# M18 family aminopeptidase (CD630_03290), Clostridioides difficile

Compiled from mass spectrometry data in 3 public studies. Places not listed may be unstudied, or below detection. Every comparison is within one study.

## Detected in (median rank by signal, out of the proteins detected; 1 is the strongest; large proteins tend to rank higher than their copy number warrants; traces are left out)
cultured cells	no. 500 of 1600 (3 studies, 470 to 1000)
cultured cells (Clostridioides difficile with Agathobacter rectalis)	no. 670 of 1700 (1 study)

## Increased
Clostridioides difficile 630 grown anaerobically in mGAM medium; co-culture with Agathobacter rectalis vs mono-culture: 1.8× (n=4)